# Schizosaccharomyces pombe Protein kinase wis1 (wis1)

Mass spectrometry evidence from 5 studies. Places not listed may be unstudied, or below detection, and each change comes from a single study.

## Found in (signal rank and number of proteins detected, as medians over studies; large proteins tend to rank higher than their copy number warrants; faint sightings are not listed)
  cultured cells; #1500 of 2400 (3 studies, 1300 to 1600)

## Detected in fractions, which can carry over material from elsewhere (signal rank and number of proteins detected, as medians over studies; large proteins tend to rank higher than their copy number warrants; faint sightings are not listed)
  cultured cells, culture medium; #450 of 2800 (1 study)

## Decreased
  fission yeast p41-nmt1:slp1 cells grown in EMM | thiamine (4 h, slp1 repression) vs 0 h | 1.7× (n=4)
  fission yeast p41-nmt1:slp1 cells grown in EMM | thiamine (5 h, slp1 repression) vs 0 h | 1.7× (n=4)
  fission yeast p41-nmt1:slp1 cells grown in EMM | thiamine (6 h, slp1 repression) vs 0 h | 1.5× (n=4)
  Schizosaccharomyces pombe whole-cell lysates | phosphate-free medium for 24 h vs before starvation | 1.4×